**Proteins of human anterior lens capsules from cataract surgery, with and without primary angle-closure glaucoma (rows 1–287 of 5457)**

The anterior lens capsule is the basement membrane at the front of the lens. Specimens removed during cataract surgery carry the attached layer of lens epithelial cells. These capsules came from patients with age-related cataract, some of whom also had primary angle-closure glaucoma, in which the drainage angle of the eye narrows and intraocular pressure can rise. Material from both groups is combined here.

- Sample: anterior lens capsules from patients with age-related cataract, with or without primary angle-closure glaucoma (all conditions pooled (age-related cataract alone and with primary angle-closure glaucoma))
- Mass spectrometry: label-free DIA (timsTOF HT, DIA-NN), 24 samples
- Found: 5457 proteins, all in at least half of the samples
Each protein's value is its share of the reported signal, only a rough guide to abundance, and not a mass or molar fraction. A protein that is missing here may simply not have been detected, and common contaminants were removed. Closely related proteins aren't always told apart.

1. CRYAA (Alpha-crystallin A chain); 2%
2. COL4A3 (Collagen alpha-3(IV) chain); 1.7%
3. VIM (Vimentin); 1.6%
4. CRYAB (Alpha-crystallin B chain); 1.5%
5. ACTB (Actin, cytoplasmic 1); 1.4%
6. CRYBB2 (Beta-crystallin B2); 1.3%
7. GAPDH (Glyceraldehyde-3-phosphate dehydrogenase); 1.3%
8. ENO1 (Alpha-enolase); 1.2%
9. H2AC21 (Histone H2A type 2-B); 1.2%
10. ALDH1A1 (Aldehyde dehydrogenase 1A1); 1.2%
11. ALB (Albumin); 1.1%
12. ACTBL2 (Beta-actin-like protein 2); 1.1%
13. ANXA2 (Annexin A2); 1.1%
14. CRYGS (Gamma-crystallin S); 1%
15. TIMP3 (Metalloproteinase inhibitor 3); 1%
16. TKT (Transketolase); 0.97%
17. ANXA1 (Annexin A1); 0.93%
18. H2BC1 (Histone H2B type 1-A); 0.82%
19. LDHA (L-lactate dehydrogenase A chain); 0.81%
20. H4C1 (Histone H4); 0.8%
21. PPIA (Peptidyl-prolyl cis-trans isomerase A); 0.73%
22. CLU (Clusterin); 0.7%
23. PKM (Pyruvate kinase PKM); 0.67%
24. H2AC4/H2AC11/H2AC7/… (Histone H2A type 1-B/E); 0.57%
25. S100A6 (Protein S100-A6); 0.57%
26. PGK1 (Phosphoglycerate kinase 1); 0.56%
27. PHB1 (Prohibitin 1); 0.55%
28. PEBP1 (Phosphatidylethanolamine-binding protein 1); 0.53%
29. ENO3 (Beta-enolase); 0.52%
30. TPI1 (Triosephosphate isomerase); 0.52%
31. COL4A2 (Collagen alpha-2(IV) chain); 0.5%
32. CRYBB1 (Beta-crystallin B1); 0.49%
33. S100A4 (Protein S100-A4); 0.46%
34. COL4A1 (Collagen alpha-1(IV) chain); 0.45%
35. GSN (Gelsolin); 0.45%
36. VTN (Vitronectin); 0.43%
37. CA1 (Carbonic anhydrase 1); 0.41%
38. GSTP1 (Glutathione S-transferase P); 0.38%
39. PRDX1 (Peroxiredoxin-1); 0.37%
40. LMNA (Prelamin-A/C); 0.37%
41. S100A10 (Protein S100-A10); 0.36%
42. YWHAE (14-3-3 protein epsilon); 0.35%
43. MIF (Macrophage migration inhibitory factor); 0.34%
44. EEF1A2 (Elongation factor 1-alpha 2); 0.34%
45. H1-4 (Histone H1.4); 0.34%
46. P0DOX5 (Immunoglobulin gamma-1 heavy chain); 0.34%
47. ALDOA (Fructose-bisphosphate aldolase A); 0.33%
48. H3-7 (Histone H3-7); 0.32%
49. TUBB1 (Tubulin beta-1 chain); 0.32%
50. HSPA8 (Heat shock cognate 71 kDa protein); 0.31%
51. PGAM1 (Phosphoglycerate mutase 1); 0.31%
52. H2BC12/H2BC5/H2BC4/… (Histone H2B type 1-K); 0.3%
53. AKR1A1 (Aldo-keto reductase family 1 member A1); 0.3%
54. TUBA4A (Tubulin alpha-4A chain); 0.3%
55. P0DOX7 (Immunoglobulin kappa light chain); 0.3%
56. TUBA1C (Tubulin alpha-1C chain); 0.29%
57. PRDX2 (Peroxiredoxin-2); 0.28%
58. ANXA3 (Annexin A3); 0.28%
59. PRDX6 (Peroxiredoxin-6); 0.26%
60. APOE (Apolipoprotein E); 0.26%
61. PLOD2 (Procollagen-lysine,2-oxoglutarate 5-dioxygenase 2); 0.26%
62. TUBB (Tubulin beta chain); 0.25%
63. CRYBA1 (Beta-crystallin A3); 0.24%
64. PGD (6-phosphogluconate dehydrogenase, decarboxylating); 0.24%
65. FABP5 (Fatty acid-binding protein 5); 0.23%
66. ATP5F1A (ATP synthase F(1) complex subunit alpha, mitochondrial); 0.23%
67. CHCHD3 (MICOS complex subunit MIC19); 0.23%
68. CBR1 (Carbonyl reductase [NADPH] 1); 0.23%
69. ATP5F1B (ATP synthase F(1) complex subunit beta, mitochondrial); 0.23%
70. AHNAK (Neuroblast differentiation-associated protein AHNAK); 0.22%
71. AKR1B1 (Aldo-keto reductase family 1 member B1); 0.21%
72. COTL1 (Coactosin-like protein); 0.21%
73. PHGDH (D-3-phosphoglycerate dehydrogenase); 0.2%
74. IGHG4 (Immunoglobulin heavy constant gamma 4); 0.19%
75. LDHB (L-lactate dehydrogenase B chain); 0.19%
76. COL4A4 (Collagen alpha-4(IV) chain); 0.18%
77. TSNAX (Translin-associated protein X); 0.18%
78. P0DOX8 (Immunoglobulin lambda-1 light chain); 0.17%
79. GPI (Glucose-6-phosphate isomerase); 0.17%
80. HSPA1A/HSPA1B (Heat shock 70 kDa protein 1A); 0.17%
81. PFN1 (Profilin-1); 0.16%
82. ACTN4 (Alpha-actinin-4); 0.16%
83. PDIA3 (Protein disulfide-isomerase A3); 0.16%
84. CRYGD (Gamma-crystallin D); 0.16%
85. RAN (GTP-binding nuclear protein Ran); 0.16%
86. CRYBA4 (Beta-crystallin A4); 0.16%
87. RTN4 (Reticulon-4); 0.16%
88. ARL2BP (ADP-ribosylation factor-like protein 2-binding protein); 0.15%
89. ANXA5 (Annexin A5); 0.15%
90. LGALS1 (Galectin-1); 0.15%
91. IGHG3 (Immunoglobulin heavy constant gamma 3); 0.15%
92. CRMP1 (Dihydropyrimidinase-related protein 1); 0.15%
93. PRDX5 (Peroxiredoxin-5, mitochondrial); 0.15%
94. SLC25A5 (ADP/ATP translocase 2); 0.15%
95. TF (Serotransferrin); 0.15%
96. MGARP (Protein MGARP); 0.14%
97. COL4A5 (Collagen alpha-5(IV) chain); 0.14%
98. SDHA (Succinate dehydrogenase [ubiquinone] flavoprotein subunit, mitochondrial); 0.14%
99. GPS1 (COP9 signalosome complex subunit 1); 0.14%
100. S100A13 (Protein S100-A13); 0.14%
101. RPS27A (Ubiquitin-ribosomal protein eS31 fusion protein); 0.13%
102. ANXA11 (Annexin A11); 0.13%
103. DPYSL2 (Dihydropyrimidinase-related protein 2); 0.13%
104. HNRNPA2B1 (Heterogeneous nuclear ribonucleoproteins A2/B1); 0.13%
105. HSPA5 (Endoplasmic reticulum chaperone BiP); 0.13%
106. COL18A1 (Collagen alpha-1(XVIII) chain); 0.12%
107. SOD1 (Superoxide dismutase [Cu-Zn]); 0.12%
108. HP (Haptoglobin); 0.12%
109. YWHAZ (14-3-3 protein zeta/delta); 0.11%
110. PARK7 (Parkinson disease protein 7); 0.11%
111. CXCL14 (C-X-C motif chemokine 14); 0.11%
112. FLNB (Filamin-B); 0.11%
113. SSB (Lupus La protein); 0.11%
114. EEF1A1 (Elongation factor 1-alpha 1); 0.1%
115. DSTN (Destrin); 0.1%
116. EPB41L2 (Band 4.1-like protein 2); 0.1%
117. LAMA5 (Laminin subunit alpha-5); 0.098%
118. H3C1/H3-3A/H3C15 (Histone H3.1); 0.098%
119. MYH9 (Myosin-9); 0.098%
120. GSTM3 (Glutathione S-transferase Mu 3); 0.096%
121. IGHA1 (Immunoglobulin heavy constant alpha 1); 0.096%
122. MSN (Moesin); 0.096%
123. BLVRB (Flavin reductase (NADPH)); 0.094%
124. FLNA (Filamin-A); 0.093%
125. RAB10 (Ras-related protein Rab-10); 0.093%
126. RBP1 (Retinol-binding protein 1); 0.092%
127. SLC4A1 (Band 3 anion transport protein); 0.091%
128. VDAC2 (Non-selective voltage-gated ion channel VDAC2); 0.09%
129. NQO1 (NAD(P)H dehydrogenase [quinone] 1); 0.09%
130. CNN3 (Calponin-3); 0.088%
131. P0DOX2 (Immunoglobulin alpha-2 heavy chain); 0.088%
132. SIPA1L1 (Signal-induced proliferation-associated 1-like protein 1); 0.088%
133. SLC25A3 (Solute carrier family 25 member 3); 0.088%
134. YWHAH (14-3-3 protein eta); 0.087%
135. HSP90AA1 (Heat shock protein HSP 90-alpha); 0.087%
136. ATP5MF (ATP synthase F(0) complex subunit f, mitochondrial); 0.086%
137. TAGLN2 (Transgelin-2); 0.086%
138. GLB1 (Beta-galactosidase); 0.085%
139. LAMC1 (Laminin subunit gamma-1); 0.085%
140. CA2 (Carbonic anhydrase 2); 0.084%
141. FABP3 (Fatty acid-binding protein, heart); 0.083%
142. MDH1 (Malate dehydrogenase, cytoplasmic); 0.082%
143. ALAD (Delta-aminolevulinic acid dehydratase); 0.082%
144. YWHAG (14-3-3 protein gamma); 0.082%
145. DDAH1 (N(G),N(G)-dimethylarginine dimethylaminohydrolase 1); 0.082%
146. CFL1 (Cofilin-1); 0.081%
147. FECH (Ferrochelatase, mitochondrial); 0.08%
148. SERPINA1 (Alpha-1-antitrypsin); 0.08%
149. ANK1 (Ankyrin-1); 0.079%
150. CANX (Calnexin); 0.079%
151. HPX (Hemopexin); 0.078%
152. TUBB4A (Tubulin beta-4A chain); 0.078%
153. PFKP (ATP-dependent 6-phosphofructokinase, platelet type); 0.077%
154. TUBB4B (Tubulin beta-4B chain); 0.077%
155. RPS18 (Small ribosomal subunit protein uS13); 0.077%
156. ATP5PB (ATP synthase peripheral stalk subunit b, mitochondrial); 0.077%
157. GYS1 (Glycogen [starch] synthase, muscle); 0.076%
158. A2M (Alpha-2-macroglobulin); 0.076%
159. NME1 (Nucleoside diphosphate kinase A); 0.076%
160. CRYBA2 (Beta-crystallin A2); 0.075%
161. PSMG2 (Proteasome assembly chaperone 2); 0.074%
162. SLC2A1 (Solute carrier family 2, facilitated glucose transporter member 1); 0.074%
163. COX4I1 (Cytochrome c oxidase subunit 4 isoform 1, mitochondrial); 0.073%
164. ATP1A1 (Sodium/potassium-transporting ATPase subunit alpha-1); 0.072%
165. APCS (Serum amyloid P-component); 0.072%
166. ANXA6 (Annexin A6); 0.072%
167. HNRNPC (Heterogeneous nuclear ribonucleoproteins C1/C2); 0.071%
168. GSTM2 (Glutathione S-transferase Mu 2); 0.071%
169. OPTC (Opticin); 0.071%
170. HSPB1 (Heat shock protein beta-1); 0.071%
171. HSP90B1 (Endoplasmin); 0.071%
172. DCAF8 (DDB1- and CUL4-associated factor 8); 0.071%
173. RPL31 (Large ribosomal subunit protein eL31); 0.07%
174. RAB14 (Ras-related protein Rab-14); 0.07%
175. CLTC (Clathrin heavy chain 1); 0.07%
176. DDT (D-dopachrome decarboxylase); 0.069%
177. STOM (Stomatin); 0.069%
178. HTRA1 (Serine protease HTRA1); 0.068%
179. TUBA8 (Tubulin alpha-8 chain); 0.068%
180. IGHG2 (Immunoglobulin heavy constant gamma 2); 0.067%
181. NME2 (Nucleoside diphosphate kinase B); 0.067%
182. SERPINB1 (Leukocyte elastase inhibitor); 0.067%
183. CYCS (Cytochrome c); 0.067%
184. CSTB (Cystatin-B); 0.067%
185. SELENBP1 (Methanethiol oxidase); 0.066%
186. HBG1 (Hemoglobin subunit gamma-1); 0.066%
187. HSP90AB1 (Heat shock protein HSP 90-beta); 0.066%
188. CYBRD1 (Plasma membrane ascorbate-dependent reductase CYBRD1); 0.065%
189. RO60 (RNA-binding protein RO60); 0.065%
190. HSPA2 (Heat shock-related 70 kDa protein 2); 0.065%
191. STK26 (Serine/threonine-protein kinase 26); 0.065%, found in 19 of 24
192. RPS16 (Small ribosomal subunit protein uS9); 0.064%
193. PRELP (Prolargin); 0.064%
194. AK1 (Adenylate kinase isoenzyme 1); 0.064%
195. COL1A2 (Collagen alpha-2(I) chain); 0.064%, found in 23 of 24
196. ARF4 (ADP-ribosylation factor 4); 0.064%
197. PRDX3 (Thioredoxin-dependent peroxide reductase, mitochondrial); 0.063%
198. NAMPT (Nicotinamide phosphoribosyltransferase); 0.062%
199. PCBP1 (Poly(rC)-binding protein 1); 0.061%
200. ALDOC (Fructose-bisphosphate aldolase C); 0.061%
201. PTGDS (Prostaglandin-H2 D-isomerase); 0.061%
202. PPIB (Peptidyl-prolyl cis-trans isomerase B); 0.06%
203. ESD (S-formylglutathione hydrolase); 0.06%
204. MACROH2A1 (Core histone macro-H2A.1); 0.06%
205. HNRNPA1 (Heterogeneous nuclear ribonucleoprotein A1); 0.059%
206. TXN (Thioredoxin); 0.059%
207. WDR1 (WD repeat-containing protein 1); 0.059%
208. GLO1 (Lactoylglutathione lyase); 0.058%
209. RPS4X (Small ribosomal subunit protein eS4, X isoform); 0.058%
210. NID1 (Nidogen-1); 0.058%
211. CAT (Catalase); 0.058%
212. CRYBB3 (Beta-crystallin B3); 0.057%
213. PIK3C2A (Phosphatidylinositol 4-phosphate 3-kinase C2 domain-containing subunit alpha); 0.057%
214. DPYD (Dihydropyrimidine dehydrogenase [NADP(+)]); 0.057%
215. CNDP2 (Cytosolic non-specific dipeptidase); 0.057%
216. VAPA (Vesicle-associated membrane protein-associated protein A); 0.056%
217. ALDH9A1 (4-trimethylaminobutyraldehyde dehydrogenase); 0.056%
218. ENO2 (Gamma-enolase); 0.056%
219. LAMB2 (Laminin subunit beta-2); 0.056%
220. VDAC1 (Non-selective voltage-gated ion channel VDAC1); 0.056%
221. RALA (Ras-related protein Ral-A); 0.055%
222. RAB18 (Ras-related protein Rab-18); 0.055%
223. TPM1 (Tropomyosin alpha-1 chain); 0.055%
224. LRRFIP2 (Leucine-rich repeat flightless-interacting protein 2); 0.055%
225. CAPRIN1 (Caprin-1); 0.055%
226. CUX1 (Homeobox protein cut-like 1); 0.055%, found in 23 of 24
227. HSPA9 (Stress-70 protein, mitochondrial); 0.055%
228. ACSL3 (Fatty acid CoA ligase Acsl3); 0.055%
229. HNRNPR (Heterogeneous nuclear ribonucleoprotein R); 0.054%
230. MMP2 (72 kDa type IV collagenase); 0.054%, found in 23 of 24
231. SNRPA1 (U2 small nuclear ribonucleoprotein A'); 0.054%
232. ESYT1 (Extended synaptotagmin-1); 0.054%
233. RPS3 (Small ribosomal subunit protein uS3); 0.053%
234. ARHGDIA (Rho GDP-dissociation inhibitor 1); 0.053%
235. CRYGB (Gamma-crystallin B); 0.053%, found in 23 of 24
236. MYL6 (Myosin light polypeptide 6); 0.053%
237. TRAP1 (Heat shock protein 75 kDa, mitochondrial); 0.053%
238. FGB (Fibrinogen beta chain); 0.053%
239. CHST14 (Carbohydrate sulfotransferase 14); 0.052%
240. CP (Ceruloplasmin); 0.052%
241. RPS25 (Small ribosomal subunit protein eS25); 0.051%
242. EML4 (Echinoderm microtubule-associated protein-like 4); 0.051%
243. S100B (Protein S100-B); 0.051%
244. SERPINB6 (Serpin B6); 0.051%
245. VCP (Transitional endoplasmic reticulum ATPase); 0.051%
246. HSPE1 (10 kDa heat shock protein, mitochondrial); 0.05%
247. APOA1 (Apolipoprotein A-I); 0.05%
248. ASS1 (Argininosuccinate synthase); 0.05%
249. ATP5ME (ATP synthase F(0) complex subunit e, mitochondrial); 0.05%
250. SRD5A2 (3-oxo-5-alpha-steroid 4-dehydrogenase 2); 0.05%
251. NCAM1 (Neural cell adhesion molecule 1); 0.049%
252. GDI2 (Rab GDP dissociation inhibitor beta); 0.049%
253. ATP5F1C (ATP synthase F(1) complex subunit gamma, mitochondrial); 0.049%
254. ATP5PO (ATP synthase peripheral stalk subunit OSCP, mitochondrial); 0.049%
255. ATP5MG (ATP synthase F(0) complex subunit g, mitochondrial); 0.049%
256. VAT1 (Synaptic vesicle membrane protein VAT-1 homolog); 0.048%
257. SHMT1 (Serine hydroxymethyltransferase, cytosolic); 0.048%
258. VDAC3 (Non-selective voltage-gated ion channel VDAC3); 0.048%
259. BCAP31 (B-cell receptor-associated protein 31); 0.047%
260. GSTO1 (Glutathione S-transferase omega-1); 0.047%
261. RPS11 (Small ribosomal subunit protein uS17); 0.047%
262. PLEC (Plectin); 0.046%
263. HP1BP3 (Heterochromatin protein 1-binding protein 3); 0.046%
264. OPA1 (Dynamin-like GTPase OPA1, mitochondrial); 0.046%
265. GALM (Galactose mutarotase); 0.046%
266. DYNLL1/DYNLL2 (Dynein light chain 1, cytoplasmic); 0.046%
267. ARF3/ARF1 (ADP-ribosylation factor 3); 0.046%
268. FGA (Fibrinogen alpha chain); 0.046%
269. G3BP1 (Ras GTPase-activating protein-binding protein 1); 0.046%
270. PSAT1 (Phosphoserine aminotransferase); 0.046%
271. ERP29 (Endoplasmic reticulum resident protein 29); 0.045%
272. GPNMB (Transmembrane glycoprotein NMB); 0.045%
273. BFSP1 (Filensin); 0.045%
274. ALDH6A1 (Methylmalonate-semialdehyde/malonate-semialdehyde dehydrogenase [acylating], mitochondrial); 0.045%
275. ERICH5 (Glutamate-rich protein 5); 0.045%
276. PNP (Purine nucleoside phosphorylase); 0.045%
277. CCT3 (T-complex protein 1 subunit gamma); 0.045%
278. RPL12 (Large ribosomal subunit protein uL11); 0.045%
279. CAPZA2 (F-actin-capping protein subunit alpha-2); 0.044%
280. C3 (Complement C3); 0.044%
281. TMT1A (Thiol S-methyltransferase TMT1A); 0.044%
282. EIF4A1 (Eukaryotic initiation factor 4A-I); 0.044%
283. SERPINF1 (Pigment epithelium-derived factor); 0.044%
284. TPM3 (Tropomyosin alpha-3 chain); 0.044%
285. RHOA (Transforming protein RhoA); 0.043%
286. PHB2 (Prohibitin-2); 0.043%
287. HBG2 (Hemoglobin subunit gamma-2); 0.043%

Lens crystallins (CRYAA, CRYAB, CRYBB2, CRYGS) rank near the top beside the basement-membrane type IV collagens COL4A1–3. Vimentin and glycolytic enzymes such as GAPDH, ENO1 and LDHA are also prominent, consistent with the epithelial cell layer. Carbonic anhydrase 1, albumin and immunoglobulin also rank highly, so some blood or aqueous humour was probably carried over from surgery.